## Large ribosomal subunit protein eL6 (MGAL_10B089532), Mytilus galloprovincialis

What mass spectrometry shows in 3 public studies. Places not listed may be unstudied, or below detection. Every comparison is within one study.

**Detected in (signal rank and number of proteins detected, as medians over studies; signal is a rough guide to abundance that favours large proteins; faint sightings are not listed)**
oocytes | no. 280 of 2700 (1 study)
gill | no. 330 of 3600 (1 study)
hemocytes | no. 310 of 1100 (1 study)